# Skin mucus proteome of gilthead seabream (Sparus aurata) in the HYP15 hypoxia group (1 to 508 of 3049)

Skin mucus was collected from farmed gilthead seabream kept under hypoxia, in the HYP15 group, one of two hypoxia intensities in a trial that also tested overcrowding and repeated net handling. The mucus layer covering fish skin is an immune-related secretion that also carries cells and cell debris shed from the epidermis. It can be sampled with little harm to the fish, which makes it a candidate source of welfare and stress markers.

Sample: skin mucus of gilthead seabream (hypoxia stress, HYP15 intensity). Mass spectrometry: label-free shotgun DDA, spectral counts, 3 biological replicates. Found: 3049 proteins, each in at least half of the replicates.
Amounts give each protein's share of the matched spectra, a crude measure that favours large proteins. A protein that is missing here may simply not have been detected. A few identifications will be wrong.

rank	gene	name	abundance (%)
1	LOC115581364	Actin, non-muscle 6.2	2.1
2	scinla	Scinderin like a	1.7
3	LOC115591463	Desmoplakin b	1.6
4	LOC115584555	Keratin 5	1.4
5	LOC115575999	Keratin, type I cytoskeletal 13-like	1.3
6	AHNAK	AHNAK nucleoprotein	1.2
7	FLNB	Filamin B	0.92
8	PPL	Periplakin	0.89
9	GAPDHS	Glyceraldehyde-3-phosphate dehydrogenase	0.84
10	MYH9	Myosin-9	0.61
11	HSPA8	Heat shock protein 8	0.49
12	evpla	Envoplakin a	0.47
13	A0A671W847	EF-hand domain-containing protein	0.45
14	scinlb	Scinderin like b	0.44
15	actb1	Actin gamma 1	0.43
16	ACTN4	Actinin alpha 4	0.42
17	LOC115578802	Elongation factor 1-alpha	0.42
18	uba1	E1 ubiquitin-activating enzyme	0.41
19	flna	Filamin A	0.4
20	A0A1S6JYU2	Elongation factor 2	0.38
21	DYNC1H1	Cytoplasmic dynein 1 heavy chain 1	0.37
22	LOC115570187	Inositol-1-monophosphatase	0.37
23	LOC115567390	Plectin b	0.36
24	EPRS1	Bifunctional glutamate/proline--tRNA ligase	0.36
25	A0A671UB16	VWFD domain-containing protein	0.35
26	cast	Calpastatin	0.34
27	VCP	Transitional endoplasmic reticulum ATPase	0.34
28	PYGL	Alpha-1,4 glucan phosphorylase	0.34
29	cltca	Clathrin heavy chain	0.33
30	Tf	Serotransferrin	0.32
31	ywhaz	14-3-3 domain-containing protein	0.3
32	actc1	Actin, alpha, cardiac muscle 2	0.3
33	A0A2R2YUN5	90kDa heat shock protein beta	0.3
34	KTN1	Kinectin 1	0.3
35	ALDOA	Fructose-bisphosphate aldolase	0.3
36	A0A671YHJ9	Tubulin beta chain	0.29
37	LOC115583920	Keratin, type II cytoskeletal 8-like	0.29
38	ATP5F1B	ATP synthase subunit beta	0.29
39	AHCY	adenosylhomocysteinase	0.27
40	LOC115578801	Elongation factor 1-alpha	0.27
41	WDR1	WD repeat domain 1	0.27
42	TKTL2	Transketolase	0.26
43	P4HB	Protein disulfide-isomerase	0.26
44	TLN1	Talin 1	0.26
45	PDIA3	Protein disulfide-isomerase	0.26
46	ACTN1	Actinin, alpha 1	0.26
47	ywhaq	14-3-3 domain-containing protein	0.26
48	CAP1	Adenylyl cyclase-associated protein	0.26
49	LOC115581070	Deoxycytidylate deaminase	0.26
50	LOC115575925	Envoplakin-like	0.25
51	SPTAN1	Spectrin alpha chain, non-erythrocytic 1	0.25
52	LOC115583917	Keratin 4	0.24
53	apoa1b	Apolipoprotein A-Ib	0.24
54	LOC115568982	Plastin-3	0.23
55	GFPT1	glutamine--fructose-6-phosphate transaminase (isomerizing)	0.23
56	myh14	Myosin-10-like	0.23
57	LOC115587339	Uncharacterized oxidoreductase YjmC-like	0.23
58	LOC115585223	Tubulin alpha 4b	0.23
59	IQGAP1	IQ motif containing GTPase activating protein 1	0.23
60	krt94	Keratin 15	0.22
61	HBE1	Ba1 globin, like	0.22
62	AGR2	Anterior gradient 2	0.22
63	PADI1	protein-arginine deiminase	0.22
64	PKM	Pyruvate kinase	0.21
65	IARS1	Isoleucine--tRNA ligase, cytoplasmic	0.21
66	HDLBP	Vigilin	0.21
67	pdcd6ip	Programmed cell death 6-interacting protein	0.21
68	Q6USB8	Glutathione S-transferase	0.2
69	HSPA5	Endoplasmic reticulum chaperone BIP	0.2
70	LOC115578798	Keratin 97	0.2
71	FASN	Fatty acid synthase	0.2
72	PLS3	Plastin-3	0.19
73	PSME1	Proteasome activator complex subunit 1	0.19
74	capns1a	Calpain small 1a	0.19
75	MVP	Major vault protein	0.19
76	zgc:152830	Zgc:152830	0.19
77	LOC115582874	Complement C3-like	0.19
78	ENO1	phosphopyruvate hydratase	0.19
79	BCAT2	Branched-chain-amino-acid aminotransferase	0.18
80	PSMD1	26S proteasome non-ATPase regulatory subunit 1	0.18
81	LOC115570627	B30.2/SPRY domain-containing protein	0.18
82	GSN	Gelsolin	0.18
83	LOC115567184	Tyrosine 3-monooxygenase/tryptophan 5-monooxygenase activation protein, beta polypeptide like	0.18
84	CAVIN2	Caveolae associated protein 2a	0.18
85	U5YQL7	calpain-2	0.18
86	HSP90B1	Endoplasmin	0.18
87	PKP3	Plakophilin 3a	0.18
88	SERPINA4	Serpin peptidase inhibitor, clade A (alpha-1 antiproteinase, antitrypsin), member 1	0.18
89	DARS1	Aspartate--tRNA ligase, cytoplasmic	0.18
90	LARS1	Leucine--tRNA ligase, cytoplasmic	0.17
91	CNDP2	Cytosolic non-specific dipeptidase	0.17
92	CAPN1	Calpain-1 catalytic subunit	0.17
93	HSPA4	Heat shock protein 4b	0.16
94	PPP2R1B	Protein phosphatase 2, regulatory subunit A, beta b	0.16
95	A0A671WTC0	VWFD domain-containing protein	0.16
96	SPTBN2	Spectrin beta chain	0.16
97	LOC115585319	Keratin 18a, tandem duplicate 1	0.16
98	CAPZB	F-actin-capping protein subunit beta	0.15
99	A0A671UBK6	Uncharacterized protein	0.15
100	ATP5F1A	ATP synthase subunit alpha	0.15
101	CAPN2	Calpain-2 catalytic subunit	0.15
102	EEF1G	Eukaryotic translation elongation factor 1 gamma	0.15
103	ARHGDIA	Rho GDP-dissociation inhibitor 1	0.15
104	RPL4	Ribosomal protein L4	0.15
105	si:ch211-166a6.5	Clustered mitochondria protein homolog	0.15
106	PGK2	Phosphoglycerate kinase	0.15
107	LCP1	Lymphocyte cytosolic protein 1 (L-plastin)	0.14
108	LOC115593449	14-3-3 protein epsilon	0.14
109	TPI1	Triosephosphate isomerase	0.14
110	SND1	Staphylococcal nuclease domain-containing protein	0.14
111	ctnna1	Catenin alpha-1	0.14
112	EML2	EMAP like 2	0.14
113	rps3	DNA-(apurinic or apyrimidinic site) lyase	0.13
114	pebp1	Phosphatidylethanolamine binding protein 1	0.13
115	PSMD2	26S proteasome non-ATPase regulatory subunit 2	0.13
116	CCT5	T-complex protein 1 subunit epsilon	0.13
117	GDI2	Rab GDP dissociation inhibitor	0.13
118	FUBP1	Far upstream element (FUSE) binding protein 1	0.13
119	PSMC4	26S proteasome regulatory subunit 6B	0.13
120	TALDO1	Transaldolase	0.13
121	GSTM3	glutathione transferase	0.13
122	K7P680	carbonyl reductase (NADPH)	0.13
123	PSMA1	Proteasome subunit alpha type	0.13
124	CS	Citrate synthase	0.13
125	LOC115592654	Betaine-homocysteine methyltransferase	0.13
126	RACK1	Small ribosomal subunit protein RACK1	0.13
127	Q19LH2	Alpha-2 globin	0.13
128	aldob	Fructose-bisphosphate aldolase B	0.13
129	PSMC2	26S proteasome regulatory subunit 7	0.13
130	LOC115588311	Actin related protein 3	0.13
131	LOC115589657	Complement C1q-like protein 4	0.12
132	LOC115581206	Keratin 99	0.12
133	Hsp60	60 kDa heat shock protein, mitochondrial	0.12
134	LOC115597147	Calpain-2 catalytic subunit	0.12
135	GFPT2	glutamine--fructose-6-phosphate transaminase (isomerizing)	0.12
136	AGL	Glycogen debranching enzyme	0.12
137	CORO7	Coronin	0.12
138	NPEPL1	Aminopeptidase like 1	0.12
139	ncl	Nucleolin	0.12
140	EIF3A	Eukaryotic translation initiation factor 3 subunit A	0.12
141	PDIA4	Protein disulfide-isomerase A4	0.12
142	PAICS	PurE domain-containing protein	0.12
143	ALDH7A1	aldehyde dehydrogenase (NAD(+))	0.12
144	TCP1	T-complex protein 1 subunit alpha	0.12
145	CDH1	Cadherin-1	0.12
146	LOC115585100	HD domain-containing protein	0.12
147	LOC115591718	Fetuin B	0.12
148	SARS1	Serine--tRNA ligase, cytoplasmic	0.12
149	CTH	Cystathionine gamma-lyase	0.12
150	zgc:86896	Actin-related protein 2/3 complex subunit	0.12
151	RRBP1	Ribosome binding protein 1a	0.12
152	rpsa	Small ribosomal subunit protein uS2	0.11
153	LOC115581997	Tropomyosin alpha-3 chain-like	0.11
154	ATIC	Bifunctional purine biosynthesis protein ATIC	0.11
155	pof1b	POF1B helix-loop-helix domain-containing protein	0.11
156	GLUD2	glutamate dehydrogenase	0.11
157	CARS1	Cysteine--tRNA ligase, cytoplasmic	0.11
158	CCT8	T-complex protein 1 subunit theta	0.11
159	LOC115579481	Prolyl endopeptidase	0.11
160	DCTD	Deoxycytidylate deaminase	0.11
161	LOC115568978	Alpha-2-macroglobulin bait region domain-containing protein	0.11
162	DSP	Desmoplakin	0.11
163	prdx6	Peroxiredoxin-6	0.11
164	SNX1	Sorting nexin-1	0.11
165	LOC115569421	Si:ch211-210b2.2	0.11
166	MSN	Moesin a	0.11
167	CCT3	T-complex protein 1 subunit gamma	0.11
168	RPLP0	60S acidic ribosomal protein P0	0.11
169	RPL3	Large ribosomal subunit protein uL3	0.11
170	DPP3	Dipeptidyl peptidase 3	0.11
171	AKR1B1	aldose reductase	0.1
172	LOC115589981	Amine oxidase	0.1
173	ACLY	ATP-citrate synthase	0.1
174	LOC115566844	von Willebrand factor A domain containing 5A	0.1
175	CCT2	T-complex protein 1 subunit beta	0.1
176	TWF1	Twinfilin-1	0.1
177	LOC115589498	RNA helicase	0.1
178	hpxb	Hemopexin	0.1
179	STIP1	Stress-induced-phosphoprotein 1	0.1
180	HADHA	Trifunctional enzyme subunit alpha, mitochondrial	0.1
181	RPS3A	Small ribosomal subunit protein eS1	0.1
182	LOC115569860	Calpain small subunit 1-like	0.1
183	uba7	E1 ubiquitin-activating enzyme	0.1
184	rps27a	Ubiquitin-ribosomal protein eS31 fusion protein	0.1
185	CAPG	Macrophage-capping protein	0.1
186	DDX39A	RNA helicase	0.1
187	actb2	Actin gamma 1	0.1
188	A0A1S6JYS2	Cytoskeletal type II keratin 8	0.099
189	LOC115571480	Neoverrucotoxin subunit beta-like	0.099
190	hcfc1a	Host cell factor 1	0.098
191	PSMC3	Proteasome 26S subunit, ATPase 3	0.098
192	pabpc1a	Polyadenylate-binding protein	0.097
193	UBR4	Ubiquitin protein ligase E3 component n-recognin 4	0.097
194	GCN1	GCN1 activator of EIF2AK4	0.097
195	btf3l4	Transcription factor BTF3	0.097
196	EHD1	EH domain-containing protein 1	0.097
197	LOC115580185	Trichohyalin-like	0.097
198	cnn2	Calponin	0.097
199	G6PD	Glucose-6-phosphate 1-dehydrogenase	0.096
200	CAPN9	Calpain 9	0.096
201	TXNRD3	thioredoxin-disulfide reductase (NADPH)	0.096
202	EIF4G1	Eukaryotic translation initiation factor 4 gamma, 1a	0.096
203	LOC115565930	Zgc:136872	0.095
204	RPL10A	Ribosomal protein	0.095
205	COPG2	Coatomer subunit gamma	0.095
206	RAN	GTP-binding nuclear protein Ran	0.094
207	CCT7	T-complex protein 1 subunit eta	0.094
208	RPS4Y2	40S ribosomal protein S4	0.093
209	PPA1	inorganic diphosphatase	0.092
210	pgam1b	Phosphoglycerate mutase	0.092
211	GPX1	Glutathione peroxidase 1-like	0.092
212	YWHAB	Tyrosine 3-monooxygenase/tryptophan 5-monooxygenase activation protein beta	0.092
213	RPL7	Large ribosomal subunit protein uL30	0.091
214	GNMT	Glycine N-methyltransferase	0.091
215	LOC115592157	Arachidonate 12-lipoxygenase, 12R-type-like	0.09
216	CAND1	Cullin-associated and neddylation-dissociated 1	0.09
217	COPA	Coatomer subunit alpha	0.09
218	LOC115573999	Uncharacterized protein	0.09
219	apoa2	Apolipoprotein A-II	0.09
220	PHGDH	D-3-phosphoglycerate dehydrogenase	0.089
221	eno1b	phosphopyruvate hydratase	0.089
222	SERPINB1	Leukocyte elastase inhibitor	0.088
223	SERBP1	SERPINE1 mRNA binding protein 1a	0.088
224	PSMA5	Proteasome subunit alpha type	0.088
225	RPL7A	60S ribosomal protein L7a	0.088
226	KARS1	Lysine--tRNA ligase	0.087
227	PSMD7	26S proteasome non-ATPase regulatory subunit 7	0.087
228	TPT1	Translationally-controlled tumor protein homolog	0.087
229	apobb.1	Vitellogenin domain-containing protein	0.087
230	NAMPT	Nicotinamide phosphoribosyltransferase	0.087
231	calr3b	Calreticulin	0.086
232	PKP1	Plakophilin 1b	0.086
233	COTL1	Coactosin-like protein	0.086
234	A0A671USN8	Ig-like domain-containing protein	0.085
235	LOC115592637	Peptidyl-prolyl cis-trans isomerase	0.085
236	MX1	Interferon-induced GTP-binding protein Mx	0.085
237	HSPA9	Stress-70 protein, mitochondrial	0.085
238	C0LMQ3	Type I keratin-like protein	0.085
239	PDLIM1	PDZ and LIM domain 1 (elfin)	0.085
240	LOC115597148	calpain-2	0.085
241	PSMC1	26S proteasome regulatory subunit 4	0.085
242	ACACA	acetyl-CoA carboxylase	0.085
243	A0A671URP0	Protein-glutamine gamma-glutamyltransferase 2	0.084
244	SORD	Sorbitol dehydrogenase	0.084
245	LOC115585363	Galactose-specific lectin nattectin-like	0.084
246	LOC115593208	Myosin tail domain-containing protein	0.084
247	IDH1	Isocitrate dehydrogenase	0.084
248	LOC115569725	Serpin B6	0.084
249	FSCN1	Fascin	0.083
250	LOC115581371	Serine/threonine-protein phosphatase	0.083
251	DLD	Dihydrolipoyl dehydrogenase	0.082
252	VARS1	Valine--tRNA ligase	0.082
253	USP5	Ubiquitin carboxyl-terminal hydrolase	0.082
254	ERAP1	Aminopeptidase	0.082
255	NPEPPS	Aminopeptidase	0.081
256	P79896	Alcohol dehydrogenase class-3	0.081
257	OGDH	2-oxoglutarate dehydrogenase complex component E1	0.08
258	PDLIM5	PDZ and LIM domain 5b	0.08
259	PPIB	Peptidyl-prolyl cis-trans isomerase	0.08
260	PITPNA	Phosphatidylinositol transfer protein alpha isoform	0.079
261	ARPC2	Arp2/3 complex 34 kDa subunit	0.079
262	PDIA6	Protein disulfide-isomerase A6	0.079
263	RANBP2	E3 SUMO-protein ligase RanBP2	0.079
264	apeh	Acylamino-acid-releasing enzyme	0.079
265	BCKDHA	2-oxoisovalerate dehydrogenase subunit alpha	0.079
266	MDH1	Malate dehydrogenase	0.079
267	RARS1	Arginine--tRNA ligase, cytoplasmic	0.079
268	LOC115571334	Nucleoside diphosphate kinase	0.078
269	PSMD3	26S proteasome non-ATPase regulatory subunit 3	0.078
270	ATP6V1A	H(+)-transporting two-sector ATPase	0.078
271	PSMC5	26S proteasome regulatory subunit 8	0.078
272	capza1a	F-actin-capping protein subunit alpha	0.077
273	CAD	Multifunctional protein CAD	0.077
274	LOC115570104	Cystatin-B	0.077
275	CCT4	T-complex protein 1 subunit delta	0.077
276	A0A671WJC7	Beta/gamma crystallin 'Greek key' domain-containing protein	0.076
277	LOC115576003	Keratin, type I cytoskeletal 13-like	0.076
278	PSMD11	Proteasome 26S subunit, non-ATPase 11b	0.076
279	EIF2S1	Eukaryotic translation initiation factor 2 subunit 1	0.076
280	PDIA5	Protein disulfide-isomerase A5	0.076
281	LOC115574610	5'-nucleotidase, cytosolic IB b	0.076
282	NARS1	Asparagine--tRNA ligase, cytoplasmic	0.076
283	PSMB1	Proteasome subunit beta	0.075
284	LOC115569722	Serpin B6	0.075
285	STAT1	Signal transducer and activator of transcription	0.075
286	ARCN1	Coatomer subunit delta	0.075
287	eif5a2	Eukaryotic translation initiation factor 5A	0.075
288	COPB1	Coatomer subunit beta	0.074
289	HNRNPA1L2	Heterogeneous nuclear ribonucleoprotein A1b	0.074
290	LOC115575913	Oxysterol-binding protein	0.074
291	EPPK1	Epiplakin 1	0.073
292	A0A671W4P2	NACHT domain-containing protein	0.073
293	LOC115591284	Uncharacterized LOC115591284	0.073
294	A0A671Y6Y4	RRM domain-containing protein	0.073
295	YARS1	Tyrosine--tRNA ligase	0.073
296	HNRNPA0	Heteroous nuclear ribonucleoprotein A0	0.073
297	PSMC6	26S proteasome regulatory subunit 10B	0.073
298	ACAA2	Acetyl-CoA acyltransferase 2	0.073
299	EIF3C	Eukaryotic translation initiation factor 3 subunit C	0.072
300	LOC115592787	Annexin	0.072
301	AP1B1	AP complex subunit beta	0.072
302	lys	Lysozyme g	0.072
303	CCT6B	Chaperonin containing TCP1, subunit 6A (zeta 1)	0.072
304	TARS1	threonine--tRNA ligase	0.072
305	CALU	Calumenin a	0.072
306	EIF3L	Eukaryotic translation initiation factor 3 subunit L	0.071
307	GSTO1	Glutathione S-transferase omega	0.071
308	UGGT1	UDP-glucose ceramide glucosyltransferase-like 1	0.071
309	EEF1B2	Elongation factor 1-beta	0.071
310	EIF4B	Eukaryotic translation initiation factor 4B	0.071
311	LOC115591220	Lipoxygenase domain-containing protein	0.071
312	LOC115578193	Profilin	0.07
313	GOT2	Aspartate aminotransferase	0.07
314	ECPAS	Ecm29 proteasome adaptor and scaffold	0.07
315	TAGLN	Transgelin	0.07
316	PSMD12	Proteasome 26S subunit, non-ATPase 12	0.07
317	LOC115592030	Desmoglein-2-like	0.07
318	SMC1A	Structural maintenance of chromosomes protein	0.07
319	SNRNP200	U5 small nuclear ribonucleoprotein 200 kDa helicase	0.07
320	HNRNPL	Heterogeneous nuclear ribonucleoprotein L	0.07
321	LOC115577296	Glycerol-3-phosphate dehydrogenase	0.07
322	LOC115565931	Calpain-1 catalytic subunit-like	0.07
323	EIF2S3B	protein-synthesizing GTPase	0.069
324	MAPK3	Mitogen-activated protein kinase	0.069
325	GOT1	Aspartate aminotransferase	0.069
326	cnp	2',3'-cyclic-nucleotide 3'-phosphodiesterase	0.069
327	ALDH2	aldehyde dehydrogenase (NAD(+))	0.068
328	FH	Fumarate hydratase, mitochondrial	0.068
329	GMDS	GDP-mannose 4,6 dehydratase	0.068
330	RPS2	Small ribosomal subunit protein uS5	0.068
331	DNM2	Dynamin-2	0.068
332	CTTN	Cortactin	0.068
333	hpxa	Hemopexin	0.067
334	SYNCRIP	Synaptotagmin binding, cytoplasmic RNA interacting protein	0.067
335	PSMA8	Proteasome 20S subunit alpha 8	0.067
336	USP7	Ubiquitin carboxyl-terminal hydrolase 7	0.067
337	crybg1a	Crystallin beta-gamma domain containing 1a	0.067
338	tubb2b	Tubulin/FtsZ GTPase domain-containing protein	0.067
339	LOC115575308	Nuclear GTPase SLIP-GC-like	0.066
340	SEPTIN7	Septin	0.066
341	efcab7	Phosphoglucomutase 1	0.066
342	USP14	Ubiquitin carboxyl-terminal hydrolase	0.066
343	LOC115589661	Complement C1q-like protein 4	0.065
344	LOC115595921	Cytosolic phospholipase A2 gamma-like	0.065
345	prdx2	Peroxiredoxin-1	0.065
346	znf185	Zinc finger protein 185 with LIM domain	0.065
347	USO1	General vesicular transport factor p115	0.065
348	selenoj	Selenoprotein J	0.065
349	CYFIP1	Cytoplasmic FMR1-interacting protein	0.065
350	A0A671XAB5	B30.2/SPRY domain-containing protein	0.065
351	ACO2	Aconitate hydratase, mitochondrial	0.064
352	LOC115584850	Ras homolog gene family, member Aa	0.064
353	vaspb	Vasodilator-stimulated phosphoprotein	0.064
354	ehd4	EH-domain containing 4	0.064
355	LOC115594324	High mobility group-T protein-like	0.064
356	stat6	Signal transducer and activator of transcription	0.064
357	EZR	Ezrin b	0.064
358	DPP9	dipeptidyl-peptidase IV	0.064
359	RPL18	Ribosomal protein L18	0.063
360	LOC115576217	Hemoglobin subunit alpha-B-like	0.063
361	HNRNPM	Heterogeneous nuclear ribonucleoprotein M	0.062
362	PSMA3	Proteasome subunit alpha type	0.062
363	RPL6	Large ribosomal subunit protein eL6	0.062
364	RPS9	Small ribosomal subunit protein uS4	0.062
365	TUBA4A	Tubulin alpha chain	0.062
366	LRBA	Neurobeachin	0.062
367	RPS8	40S ribosomal protein S8	0.061
368	coro1a	Coronin	0.061
369	PRDX5	Peroxiredoxin-5	0.061
370	LOC115588455	Uncharacterized LOC115588455	0.061
371	USP9X	ubiquitinyl hydrolase 1	0.06
372	LOC115581205	Im:7150988	0.06
373	pa2g4b	Proliferation-associated 2G4, b	0.06
374	PSMA2	Proteasome subunit alpha type-2	0.06
375	ube2l3a	E2 ubiquitin-conjugating enzyme	0.06
376	TXNL1	Thioredoxin-like 1	0.059
377	LOC115581111	Thyroxine-binding globulin	0.059
378	LOC115596837	trypsin	0.059
379	smarcc1a	SWI/SNF related, matrix associated, actin dependent regulator of chromatin subfamily c member 2	0.059
380	PSMD13	26S proteasome non-ATPase regulatory subunit 13	0.059
381	HMGB2	High mobility group protein B2	0.059
382	CAPZA2	F-actin-capping protein subunit alpha	0.059
383	RPS18	Small ribosomal subunit protein uS13	0.058
384	DLAT	Acetyltransferase component of pyruvate dehydrogenase complex	0.058
385	CLIP1	CAP-Gly domain containing linker protein 1	0.058
386	HIP1R	Huntingtin-interacting protein 1-related protein	0.058
387	myl12.1	Myosin, light chain 12, genome duplicate 1	0.058
388	SEPTIN8	Septin	0.058
389	GANAB	Neutral alpha-glucosidase AB	0.058
390	PSMD6	26S proteasome non-ATPase regulatory subunit 6	0.057
391	ALDH6A1	Methylmalonate-semialdehyde/malonate-semialdehyde dehydrogenase [acylating], mitochondrial	0.057
392	LOC115581352	Tripartite motif-containing protein 16-like	0.057
393	PRPF8	Pre-mRNA-processing-splicing factor 8	0.057
394	MDH2	Malate dehydrogenase	0.057
395	cirbpa	Cold inducible RNA binding protein a	0.057
396	arf2a	ADP-ribosylation factor	0.057
397	LOC115586118	E3 ubiquitin-protein ligase TRIM39-like	0.057
398	ABCF1	ATP-binding cassette sub-family F member 1	0.057
399	LOC115596464	Cofilin-1-like	0.057
400	PC	Pyruvate carboxylase	0.056
401	tpm4b	Tropomyosin 4b	0.056
402	RPS6KA1	Ribosomal protein S6 kinase	0.056
403	KPNB1	Karyopherin (importin) beta 1	0.056
404	KIF13B	Kinesin family member 13B	0.056
405	GARS1	Glycine--tRNA ligase	0.056
406	A0A671WQB2	Mucin-2-like	0.056
407	LOC115592683	Serine/threonine-protein phosphatase	0.055
408	SMC3	Structural maintenance of chromosomes protein	0.055
409	VPS4B	vesicle-fusing ATPase	0.055
410	FARSB	Elongation factor 1-beta	0.055
411	JUP	Junction plakoglobin	0.055
412	hmgb2b	High mobility group protein B2	0.055
413	TMOD3	Tropomodulin 2	0.055
414	LOC115592636	Peptidyl-prolyl cis-trans isomerase	0.055
415	ACAT1	acetyl-CoA C-acetyltransferase	0.055
416	LOC115581238	Far upstream element-binding protein 3-like	0.055
417	PDS5A	PDS5 cohesin associated factor A	0.055
418	DDX19B	RNA helicase	0.055
419	CALM2	Calmodulin 2a (phosphorylase kinase, delta)	0.055
420	ECH	Enoyl-CoA hydratase, mitochondrial	0.055
421	LOC115597163	Echinoderm microtubule-associated protein-like 4	0.054
422	TPP2	Tripeptidyl-peptidase 2	0.054
423	HOMER2	Homer scaffold protein 2	0.054
424	UCHL1	Ubiquitin carboxyl-terminal hydrolase	0.054
425	HSDL2	Hydroxysteroid dehydrogenase-like protein 2	0.054
426	ptges3b	Nascent polypeptide associated complex subunit alpha	0.053
427	camk2g2	calcium/calmodulin-dependent protein kinase	0.053
428	CASP3	Caspase-3	0.053
429	pleca	Plectin	0.053
430	HNRNPK	Heterogeneous nuclear ribonucleoprotein K	0.053
431	ACTR1A	Actin related protein 1B	0.053
432	PSME2	Proteasome activator subunit 2	0.053
433	PSMD8	26S proteasome non-ATPase regulatory subunit 8	0.053
434	G3BP2	G3BP stress granule assembly factor 2b	0.053
435	MARS1	Methionine--tRNA ligase, cytoplasmic	0.052
436	RBBP7	RB binding protein 7, chromatin remodeling factor	0.052
437	EIF2S2	Eukaryotic translation initiation factor 2 subunit 2	0.052
438	ENO3	Beta-enolase	0.052
439	FKBP4	peptidylprolyl isomerase	0.052
440	CSE1L	Exportin-2	0.052
441	tomm34	Translocase of outer mitochondrial membrane 34	0.052
442	A0A671TNG7	F5/8 type C domain-containing protein	0.051
443	SF3B1	Splicing factor 3B subunit 1	0.051
444	RPS16	Small ribosomal subunit protein uS9	0.051
445	PDHB	Pyruvate dehydrogenase E1 component subunit beta	0.051
446	zgc:56585	15-hydroxyprostaglandin dehydrogenase	0.051
447	LOC115597562	Proteasome subunit alpha type	0.051
448	PAK2	non-specific serine/threonine protein kinase	0.051
449	RPL23	Large ribosomal subunit protein uL14	0.051
450	pdcd4a	Programmed cell death protein 4	0.05
451	HEXB	Beta-hexosaminidase	0.05
452	tuba5	Tubulin alpha chain	0.05
453	CBS	Cystathionine beta-synthase	0.05
454	N3	Proteasome subunit beta type-4	0.05
455	GALE	UDP-glucose 4-epimerase	0.05
456	UGP2	UTP--glucose-1-phosphate uridylyltransferase	0.05
457	PGM3	Phosphoacetylglucosamine mutase	0.05
458	LOC115591089	Interferon-induced protein 44-like	0.05
459	HYOU1	Hypoxia up-regulated protein 1	0.05
460	capn12	Calpain 12	0.05
461	PCCA	Propionyl-CoA carboxylase alpha chain, mitochondrial	0.05
462	AIMP2	Aminoacyl tRNA synthetase complex interacting multifunctional protein 2	0.05
463	LPP	LIM domain containing preferred translocation partner in lipoma	0.05
464	ACTR2	Actin-related protein 2	0.05
465	RPL12	Large ribosomal subunit protein uL11	0.049
466	NANS	N-acetylneuraminate-9-phosphate synthase	0.049
467	LMO7	Ubiquitin C-terminal hydrolase L3	0.049
468	arhgef1	Rho guanine nucleotide exchange factor (GEF) 1	0.049
469	RPS12	40S ribosomal protein S12	0.049
470	PDXDC1	Pyridoxal-dependent decarboxylase domain-containing protein 1	0.048
471	LOC115573180	Tubulin beta chain	0.048
472	IDH2	isocitrate dehydrogenase (NADP(+))	0.048
473	TXNDC5	protein disulfide-isomerase	0.048
474	UAP1	UDP-N-acetylhexosamine pyrophosphorylase	0.048
475	LOC115571286	Bryoporin-like	0.048
476	apoeb	Apolipoprotein Eb	0.048
477	SNRPA1	Small nuclear ribonucleoprotein polypeptide A'	0.048
478	HADH	3-hydroxyacyl-CoA dehydrogenase	0.048
479	sfpq	Splicing factor proline/glutamine-rich	0.048
480	COL6A3	Collagen type VI alpha 3 chain	0.047
481	PRDX1	Peroxiredoxin-1	0.047
482	RPL10L	Ribosomal protein L10	0.047
483	YBX1	Y box binding protein 1	0.047
484	AK2	Adenylate kinase 2, mitochondrial	0.047
485	TPR	Nucleoprotein TPR	0.047
486	zgc:63587	Septin	0.047
487	DCTN1	Dynactin subunit 1	0.047
488	sh3d21	SH3 domain containing 21	0.046
489	RCC1	Regulator of chromosome condensation 1	0.046
490	BZW1	Basic leucine zipper and W2 domains 1a	0.046
491	HNRNPUL1	Heteroous nuclear ribonucleoprotein U like 1	0.046
492	DNPEP	Aspartyl aminopeptidase	0.046
493	HIBADH	3-hydroxyisobutyrate dehydrogenase	0.046
494	GSR	Glutathione reductase	0.046
495	MYO1C	Myosin Ic, paralog b	0.046
496	OSTF1	Osteoclast-stimulating factor 1	0.046
497	VCL	Vinculin	0.046
498	LOC115574114	Interferon-induced protein 44-like	0.046
499	rps19	Small ribosomal subunit protein eS19	0.046
500	EIF3B	Eukaryotic translation initiation factor 3 subunit B	0.046
501	SMS	Spermine synthase	0.045
502	ACSF2	Medium-chain acyl-CoA ligase ACSF2, mitochondrial	0.045
503	ube2nb	Ubiquitin conjugating enzyme E2 N	0.045
504	macrod2	Mono-ADP ribosylhydrolase 2	0.045
505	PSMA4	Proteasome subunit alpha type	0.045
506	atp6v1ba	Vacuolar proton pump subunit B	0.045
507	PPID	Peptidyl-prolyl cis-trans isomerase D	0.045
508	SF3B3	Splicing factor 3B subunit 3	0.045

The most abundant proteins are cytoskeletal and cell-junction components: non-muscle actin, keratins, desmoplakin, AHNAK, filamins, and the plakins periplakin and envoplakin. This points to a large contribution from epidermal cells sloughed into the mucus rather than only secreted proteins. Scinderin-like proteins rank unusually high, and serotransferrin is also present. Values are each protein's share of total spectral counts, not absolute amounts.